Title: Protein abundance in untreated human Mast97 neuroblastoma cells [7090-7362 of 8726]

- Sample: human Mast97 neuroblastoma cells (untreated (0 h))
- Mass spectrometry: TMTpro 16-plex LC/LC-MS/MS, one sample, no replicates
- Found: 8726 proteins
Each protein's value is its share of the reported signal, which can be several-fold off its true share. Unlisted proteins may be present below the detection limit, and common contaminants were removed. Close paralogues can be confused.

- RAD51-associated protein 1 (RAD51AP1) — 7.1 ppm
- Zinc finger protein 646 (ZNF646) — 7.1 ppm
- Membrane-bound transcription factor site-1 protease (MBTPS1) — 7.1 ppm
- Melanoma-associated antigen E1 (MAGEE1) — 7.1 ppm
- E3 ubiquitin-protein ligase TRIM36 (TRIM36) — 7.1 ppm
- Transcription factor Sp1 (SP1) — 7.1 ppm
- Synaptotagmin-7 (SYT7) — 7.1 ppm
- Mediator of RNA polymerase II transcription subunit 28 (MED28) — 7.1 ppm
- cDNA FLJ33480 fis, clone BRAMY2002799, highly similar to Homo sapiens HECT, C2 and WW domain containing E3 ubiquitin protein ligase 1 (HECW1), mRNA (B3KR18) — 7.1 ppm
- BTB/POZ domain-containing protein KCTD20 (KCTD20) — 7.1 ppm
- Protein YIPF3 (YIPF3) — 7.1 ppm
- Protein HID1 (HID1) — 7.1 ppm
- SLIT and NTRK-like protein 4 (SLITRK4) — 7.1 ppm
- N-acetylglucosamine-6-phosphate deacetylase (AMDHD2) — 7.1 ppm
- Sprouty-related, EVH1 domain-containing protein 2 (SPRED2) — 7.1 ppm
- Cdc42-interacting protein 4 (TRIP10) — 7.1 ppm
- Protein Aster-B (GRAMD1B) — 7 ppm
- Ubiquitin domain-containing protein 1 (UBTD1) — 7 ppm
- Cytoplasmic polyadenylation element-binding protein 4 (CPEB4) — 7 ppm
- PDZ domain-containing protein 4 (PDZD4) — 7 ppm
- Receptor-type tyrosine-protein phosphatase eta (PTPRJ) — 7 ppm
- Neurogenic locus notch homolog protein 2 (NOTCH2) — 7 ppm
- Zinc finger protein AEBP2 (AEBP2) — 7 ppm
- Neutral cholesterol ester hydrolase 1 (NCEH1) — 7 ppm
- Lactadherin (MFGE8) — 7 ppm
- Queuine tRNA-ribosyltransferase catalytic subunit 1 (QTRT1) — 7 ppm
- SCAN-related protein RAZ1 (RAZ1) — 7 ppm
- Refilin-A (RFLNA) — 7 ppm
- cDNA FLJ38880 fis, clone MESAN2015401, highly similar to Homo sapiens ribulose-5-phosphate-epimerase (B3KTW7) — 7 ppm
- Integrin alpha-3 (ITGA3) — 7 ppm
- Protein FAM32A (FAM32A) — 7 ppm
- Rho GTPase-activating protein 36 (ARHGAP36) — 7 ppm
- Dehydrogenase/reductase SDR family member 7B (DHRS7B) — 7 ppm
- Lysophospholipid acyltransferase 5 (LPCAT3) — 7 ppm
- IgLON family member 5 (IGLON5) — 7 ppm
- BTB/POZ domain-containing protein 2 (BTBD2) — 7 ppm
- EKC/KEOPS complex subunit TP53RK (TP53RK) — 7 ppm
- Membrane-associated phosphatidylinositol transfer protein 2 (PITPNM2) — 7 ppm
- Plasma alpha-L-fucosidase (FUCA2) — 7 ppm
- Calmodulin-regulated spectrin-associated protein 3 (CAMSAP3) — 7 ppm
- Netrin receptor UNC5B (UNC5B) — 6.9 ppm
- Protein FAM168A (FAM168A) — 6.9 ppm
- Kelch-like protein 42 (KLHL42) — 6.9 ppm
- Sodium channel modifier 1 (SCNM1) — 6.9 ppm
- Zinc finger protein 668 (ZNF668) — 6.9 ppm
- Membrane-bound glycerophospholipid O-acyltransferase 2 (MBOAT2) — 6.9 ppm
- Max-binding protein MNT (MNT) — 6.9 ppm
- Echinoderm microtubule-associated protein-like 3 (EML3) — 6.9 ppm
- 3-ketodihydrosphingosine reductase (KDSR) — 6.9 ppm
- Plastin-2 (LCP1) — 6.9 ppm
- cDNA FLJ59000, highly similar to Homo sapiens SCY1-like 1 (SCYL1), mRNA (B4DXZ7) — 6.9 ppm
- Arylsulfatase D (ARSD) — 6.9 ppm
- Rho GTPase-activating protein 32 (ARHGAP32) — 6.9 ppm
- DDB1- and CUL4-associated factor 5 (DCAF5) — 6.9 ppm
- Serine/threonine-protein kinase Nek2 (NEK2) — 6.9 ppm
- Zinc finger protein 639 (ZNF639) — 6.9 ppm
- Histone-lysine N-methyltransferase SETD5 (SETD5) — 6.9 ppm
- Vacuolar fusion protein CCZ1 homolog (CCZ1) — 6.9 ppm
- Outer dynein arm-docking complex subunit 2 (ODAD2) — 6.9 ppm
- Zinc finger protein 606 (ZNF606) — 6.9 ppm
- Neurexin-2 (NRXN2) — 6.9 ppm
- Testis-expressed protein 30 (TEX30) — 6.9 ppm
- Eukaryotic translation initiation factor 4E-binding protein 1 (EIF4EBP1) — 6.9 ppm
- StAR-related lipid transfer protein 3 (STARD3) — 6.9 ppm
- E3 ISG15--protein ligase HERC5 (HERC5) — 6.9 ppm
- Intraflagellar transport protein 57 homolog (IFT57) — 6.9 ppm
- Zinc finger protein 740 (ZNF740) — 6.9 ppm
- Receptor-interacting serine/threonine-protein kinase 1 (RIPK1) — 6.9 ppm
- Meckelin (TMEM67) — 6.9 ppm
- Ubiquitin carboxyl-terminal hydrolase CYLD (CYLD) — 6.9 ppm
- KH homology domain-containing protein 4 (KHDC4) — 6.8 ppm
- GRB10-interacting GYF protein 1 (GIGYF1) — 6.8 ppm
- GDP-mannose 4,6 dehydratase (GMDS) — 6.8 ppm
- E3 SUMO-protein ligase CBX4 (CBX4) — 6.8 ppm
- E3 ubiquitin-protein ligase RNF34 (RNF34) — 6.8 ppm
- Gamma-aminobutyric acid receptor subunit alpha-3 (GABRA3) — 6.8 ppm
- Capping protein, Arp2/3 and myosin-I linker protein 2 (CARMIL2) — 6.8 ppm
- RUN domain-containing protein 3B (RUNDC3B) — 6.8 ppm
- Coiled-coil domain-containing protein 97 (CCDC97) — 6.8 ppm
- SH2 domain-containing adapter protein F (SHF) — 6.8 ppm
- Protein fantom (RPGRIP1L) — 6.8 ppm
- DNA repair protein RAD51 homolog 3 (RAD51C) — 6.8 ppm
- tRNA wybutosine-synthesizing protein 4 (LCMT2) — 6.8 ppm
- Insulin receptor (INSR) — 6.8 ppm
- Multiple epidermal growth factor-like domains protein 8 (MEGF8) — 6.8 ppm
- Programmed cell death protein 2 (PDCD2) — 6.8 ppm
- Constitutive coactivator of PPAR-gamma-like protein 2 (FAM120C) — 6.8 ppm
- Sulfhydryl oxidase 2 (QSOX2) — 6.8 ppm
- Pleckstrin homology domain-containing family H member 3 (PLEKHH3) — 6.8 ppm
- GPI-anchor transamidase component PIGU (PIGU) — 6.8 ppm
- SH2B adapter protein 2 (SH2B2) — 6.8 ppm
- Basement membrane-specific heparan sulfate proteoglycan core protein (HSPG2) — 6.8 ppm
- FLJ00268 protein (FLJ00268) — 6.8 ppm
- Homocysteine-responsive endoplasmic reticulum-resident ubiquitin-like domain member 1 protein (HERPUD1) — 6.8 ppm
- CXXC-type zinc finger protein 5 (CXXC5) — 6.8 ppm
- Long-chain-fatty-acid--CoA ligase 6 (ACSL6) — 6.8 ppm
- BAR/IMD domain-containing adapter protein 2-like 1 (BAIAP2L1) — 6.8 ppm
- Zinc finger-containing ubiquitin peptidase 1 (ZUP1) — 6.8 ppm
- Transforming growth factor-beta-induced protein ig-h3 (TGFBI) — 6.8 ppm
- Protein phosphatase 1 regulatory subunit 26 (PPP1R26) — 6.8 ppm
- Zinc finger HIT domain-containing protein 3 (ZNHIT3) — 6.7 ppm
- Carboxy-terminal domain RNA polymerase II polypeptide A small phosphatase 1 (CTDSP1) — 6.7 ppm
- Enoyl-[acyl-carrier-protein] reductase, mitochondrial (MECR) — 6.7 ppm
- Cyclin-dependent kinase inhibitor 1B (CDKN1B) — 6.7 ppm
- LINE-1 retrotransposable element ORF1 protein (L1RE1) — 6.7 ppm
- SH2B adapter protein 1 (SH2B1) — 6.7 ppm
- NADH-cytochrome b5 reductase 2 (CYB5R2) — 6.7 ppm
- Cytosolic Fe-S cluster assembly factor NUBP1 (NUBP1) — 6.7 ppm
- Glutamate receptor-interacting protein 2 (GRIP2) — 6.7 ppm
- Protein downstream neighbor of Son (DONSON) — 6.7 ppm
- Ubiquinol-cytochrome c reductase complex assembly factor 1 (UQCC1) — 6.7 ppm
- Ankyrin repeat and SAM domain-containing protein 6 (ANKS6) — 6.7 ppm
- Dystrophia myotonica WD repeat-containing protein (DMWD) — 6.7 ppm
- Extracellular sulfatase Sulf-2 (SULF2) — 6.7 ppm
- Ras-related protein Rap-2b (RAP2B) — 6.7 ppm
- Methionine aminopeptidase 1D, mitochondrial (METAP1D) — 6.7 ppm
- Phosphatidylinositol N-acetylglucosaminyltransferase subunit A (PIGA) — 6.7 ppm
- Vesicle transport protein SFT2C (SFT2D3) — 6.7 ppm
- Zinc finger protein 136 (ZNF136) — 6.7 ppm
- Adenylate kinase 9 (AK9) — 6.7 ppm
- Protein kinase C and casein kinase substrate in neurons protein 3 (PACSIN3) — 6.7 ppm
- Small VCP/p97-interacting protein (SVIP) — 6.7 ppm
- Arylsulfatase B (ARSB) — 6.7 ppm
- ER membrane protein complex subunit 4 (EMC4) — 6.7 ppm
- Transmembrane protein 160 (TMEM160) — 6.7 ppm
- Transcription elongation factor A protein-like 7 (TCEAL7) — 6.7 ppm
- cDNA FLJ61079, moderately similar to FH1/FH2 domain-containing protein (B4E2Z4) — 6.7 ppm
- 3-phosphoinositide-dependent protein kinase 1 (PDPK1) — 6.7 ppm
- FLJ00335 protein (FLJ00335) — 6.7 ppm
- Bifunctional heparan sulfate N-deacetylase/N-sulfotransferase 3 (NDST3) — 6.7 ppm
- Alpha-helical coiled-coil rod protein (CCHCR1) — 6.7 ppm
- Heme-binding protein 2 (HEBP2) — 6.7 ppm
- Cytoskeleton-associated protein 2-like (CKAP2L) — 6.7 ppm
- Dual specificity protein phosphatase 23 (DUSP23) — 6.7 ppm
- Protein Jumonji (JARID2) — 6.6 ppm
- Homeobox protein Hox-D11 (HOXD11) — 6.6 ppm
- BLOC-1-related complex subunit 6 (BORCS6) — 6.6 ppm
- Leucine-rich repeat transmembrane protein FLRT3 (FLRT3) — 6.6 ppm
- WD repeat- and FYVE domain-containing protein 4 (WDFY4) — 6.6 ppm
- Zinc finger protein GLI2 (GLI2) — 6.6 ppm
- Protein phosphatase 1 regulatory subunit 3D (PPP1R3D) — 6.6 ppm
- EEF1A lysine methyltransferase 4 (EEF1AKMT4) — 6.6 ppm
- Vacuolar ATPase assembly protein VMA22 (VMA22) — 6.6 ppm
- NF-kappa-B inhibitor-like protein 1 (NFKBIL1) — 6.6 ppm
- Glucosamine 6-phosphate N-acetyltransferase (GNPNAT1) — 6.6 ppm
- Collectin-12 (COLEC12) — 6.6 ppm
- Ganglioside-induced differentiation-associated protein 2 (GDAP2) — 6.6 ppm
- Protein tweety homolog 3 (TTYH3) — 6.6 ppm
- Glycerophosphocholine phosphodiesterase GPCPD1 (GPCPD1) — 6.6 ppm
- Fanconi anemia group B protein (FANCB) — 6.6 ppm
- Putative nuclear envelope pore membrane protein POM 121B (POM121B) — 6.6 ppm
- Cytochrome c oxidase subunit 2 (MT-CO2) — 6.6 ppm
- FERM domain-containing protein 4B (FRMD4B) — 6.6 ppm
- Glutamate--cysteine ligase regulatory subunit (GCLM) — 6.6 ppm
- 3'-5' exoribonuclease HELZ2 (HELZ2) — 6.6 ppm
- tRNA-specific adenosine deaminase 1 (ADAT1) — 6.6 ppm
- Uridine-cytidine kinase 1 (UCK1) — 6.6 ppm
- Histone chaperone ASF1B (ASF1B) — 6.6 ppm
- Receptor-type tyrosine-protein phosphatase N2 (PTPRN2) — 6.5 ppm
- Eukaryotic translation initiation factor 4E-binding protein 2 (EIF4EBP2) — 6.5 ppm
- Rho-related GTP-binding protein RhoF (RHOF) — 6.5 ppm
- Probable C-mannosyltransferase DPY19L1 (DPY19L1) — 6.5 ppm
- Serine/threonine-protein kinase Nek3 (NEK3) — 6.5 ppm
- Succinyl-CoA:3-ketoacid coenzyme A transferase 2, mitochondrial (OXCT2) — 6.5 ppm
- PRO2472 (Q9P1D2) — 6.5 ppm
- BPTF-associated chromatin complex component 1 (BACC1) — 6.5 ppm
- E3 ubiquitin-protein ligase TRIM65 (TRIM65) — 6.5 ppm
- Uncharacterized protein KIAA1958 (KIAA1958) — 6.5 ppm
- Transcription initiation factor TFIID subunit 13 (TAF13) — 6.5 ppm
- Biotinidase (BTD) — 6.5 ppm
- cDNA FLJ33692 fis, clone BRAWH2003000 (B3KR51) — 6.5 ppm
- Paxillin (PXN) — 6.5 ppm
- BTB/POZ domain-containing protein KCTD17 (KCTD17) — 6.5 ppm
- Oxidation resistance protein 1 (OXR1) — 6.5 ppm
- B-cell CLL/lymphoma 7 protein family member C (BCL7C) — 6.5 ppm
- Kelch repeat and BTB domain-containing protein 6 (KBTBD6) — 6.5 ppm
- Iron-sulfur cluster transfer protein NUBPL (NUBPL) — 6.5 ppm
- Beta-galactosidase-1-like protein 2 (GLB1L2) — 6.5 ppm
- Protein CUSTOS (C12orf43) — 6.5 ppm
- Phospholipase D2 (PLD2) — 6.5 ppm
- Ryanodine receptor 1 (RYR1) — 6.5 ppm
- ATP-binding cassette sub-family C member 2 (ABCC2) — 6.5 ppm
- Serine/threonine-protein kinase LMTK3 (LMTK3) — 6.5 ppm
- C-myc promoter-binding protein (DENND4A) — 6.5 ppm
- Histone-lysine N-methyltransferase SUV39H1 (SUV39H1) — 6.5 ppm
- Protein FAM50B (FAM50B) — 6.5 ppm
- Macrophage-capping protein (CAPG) — 6.5 ppm
- N-lysine methyltransferase SETD6 (SETD6) — 6.5 ppm
- Homeobox protein TGIF2LX (TGIF2LX) — 6.5 ppm
- Plexin-B3 (PLXNB3) — 6.4 ppm
- PAX-interacting protein 1 (PAXIP1) — 6.4 ppm
- Ras association domain-containing protein 8 (RASSF8) — 6.4 ppm
- Phosphatase and actin regulator 1 (PHACTR1) — 6.4 ppm
- AT-rich interactive domain-containing protein 5B (ARID5B) — 6.4 ppm
- rRNA methyltransferase 2, mitochondrial (MRM2) — 6.4 ppm
- DNA endonuclease RBBP8 (RBBP8) — 6.4 ppm
- Zinc finger protein 580 (ZNF580) — 6.4 ppm
- Phosphatidylinositol 5-phosphate 4-kinase type-2 gamma (PIP4K2C) — 6.4 ppm
- Double C2-like domain-containing protein alpha (DOC2A) — 6.4 ppm
- Inversin (INVS) — 6.4 ppm
- DCN1-like protein 2 (DCUN1D2) — 6.4 ppm
- Diacylglycerol kinase alpha (DGKA) — 6.4 ppm
- Serine/threonine-protein kinase 25 (STK25) — 6.4 ppm
- cDNA FLJ58245, highly similar to Receptor-type tyrosine-protein phosphatase epsilon (B4DUE5) — 6.4 ppm
- Biogenesis of lysosome-related organelles complex 1 subunit 3 (BLOC1S3) — 6.4 ppm
- DNA damage-binding protein 2 (DDB2) — 6.4 ppm
- Serine/threonine-protein kinase PAK 5 (PAK5) — 6.4 ppm
- Probable proline--tRNA ligase, mitochondrial (PARS2) — 6.4 ppm
- Zinc finger protein 398 (ZNF398) — 6.4 ppm
- Cysteine protease ATG4C (ATG4C) — 6.4 ppm
- DnaJ homolog subfamily C member 16 (DNAJC16) — 6.4 ppm
- Serine/threonine-protein kinase Chk2 (CHEK2) — 6.4 ppm
- Alpha-mannosidase 2 (MAN2A1) — 6.4 ppm
- GPI ethanolamine phosphate transferase 3, catalytic subunit (PIGO) — 6.4 ppm
- DNA repair endonuclease XPF (ERCC4) — 6.4 ppm
- Guanine nucleotide exchange factor for Rab-3A (RAB3IL1) — 6.4 ppm
- Integrin alpha-7 (ITGA7) — 6.4 ppm
- Ankyrin repeat domain-containing protein 46 (ANKRD46) — 6.4 ppm
- Protein FAM83H (FAM83H) — 6.3 ppm
- DNA annealing helicase and endonuclease ZRANB3 (ZRANB3) — 6.3 ppm
- Transforming growth factor beta-2 proprotein (TGFB2) — 6.3 ppm
- Starch-binding domain-containing protein 1 (STBD1) — 6.3 ppm
- Interleukin-1 receptor-associated kinase 4 (IRAK4) — 6.3 ppm
- Centromere protein N (CENPN) — 6.3 ppm
- Vacuolar protein sorting-associated protein 37C (VPS37C) — 6.3 ppm
- Sideroflexin-2 (SFXN2) — 6.3 ppm
- Transcription factor E2F4 (E2F4) — 6.3 ppm
- CCR4-NOT transcription complex subunit 6 (CNOT6) — 6.3 ppm
- Microtubule-associated protein 9 (MAP9) — 6.3 ppm
- Inositol hexakisphosphate kinase 1 (IP6K1) — 6.3 ppm
- GSK-3-binding protein FRAT2 (FRAT2) — 6.3 ppm
- RanBP-type and C3HC4-type zinc finger-containing protein 1 (RBCK1) — 6.3 ppm
- Transcription factor AP-4 (TFAP4) — 6.3 ppm
- Protocadherin beta-3 (PCDHB3) — 6.3 ppm
- Protocadherin beta-11 (PCDHB11) — 6.3 ppm
- Receptor-type tyrosine-protein phosphatase-like N (PTPRN) — 6.3 ppm
- STE20-related kinase adapter protein alpha (STRADA) — 6.3 ppm
- Galactocerebrosidase (GALC) — 6.3 ppm
- Aldo-keto reductase family 1 member C2 (AKR1C2) — 6.3 ppm
- Probable ribonuclease ZC3H12C (ZC3H12C) — 6.3 ppm
- Casein kinase I isoform gamma-2 (CSNK1G2) — 6.2 ppm
- ADP-ribosylation factor-like protein 1 (ARL1) — 6.2 ppm
- Transcriptional adapter 3 (TADA3) — 6.2 ppm
- Coiled-coil and C2 domain-containing protein 2A (CC2D2A) — 6.2 ppm
- WD repeat-containing protein 62 (WDR62) — 6.2 ppm
- Rho GTPase-activating protein 4 (ARHGAP4) — 6.2 ppm
- G patch domain and ankyrin repeat-containing protein 1 (GPANK1) — 6.2 ppm
- Cholinephosphotransferase 1 (CHPT1) — 6.2 ppm
- Usherin (USH2A) — 6.2 ppm
- cDNA FLJ46612 fis, clone TKIDN2011051 (Q6ZQP0) — 6.2 ppm
- Ataxin-1-like (ATXN1L) — 6.2 ppm
- NADPH-dependent 3-demethoxyubiquinone 3-hydroxylase, mitochondrial (COQ7) — 6.2 ppm
- Ataxin-1 (ATXN1) — 6.2 ppm
- Metabotropic glutamate receptor 8 (GRM8) — 6.2 ppm
- S-adenosyl-L-methionine-dependent tRNA 4-demethylwyosine synthase TYW1 (TYW1) — 6.2 ppm
- DNA-directed RNA polymerase III subunit RPC7 (POLR3G) — 6.2 ppm
- VAV3 (VAV3) — 6.2 ppm
- F-box/LRR-repeat protein 17 (FBXL17) — 6.2 ppm
- BTB/POZ domain-containing adapter for CUL3-mediated RhoA degradation protein 2 (TNFAIP1) — 6.2 ppm
- Mitochondrial import inner membrane translocase subunit Tim10 (TIMM10) — 6.2 ppm
- StAR-related lipid transfer protein 9 (STARD9) — 6.2 ppm
- SH2 domain-containing adapter protein B (SHB) — 6.2 ppm
- Iron-sulfur cluster co-chaperone protein HscB (HSCB) — 6.2 ppm
- OTU domain-containing protein 5 (OTUD5) — 6.2 ppm
- RILP-like protein 1 (RILPL1) — 6.2 ppm
- Gamma-glutamylaminecyclotransferase (GGACT) — 6.2 ppm
- Protein rogdi homolog (ROGDI) — 6.2 ppm
- Ankyrin repeat domain-containing protein 13D (ANKRD13D) — 6.2 ppm
- Mitoguardin 2 (MIGA2) — 6.1 ppm
- Transcription factor SOX-6 (SOX6) — 6.1 ppm
- FAST kinase domain-containing protein 3, mitochondrial (FASTKD3) — 6.1 ppm
- Calmodulin regulator protein PCP4 (PCP4) — 6.1 ppm
- Exocyst complex component 3-like protein 2 (EXOC3L2) — 6.1 ppm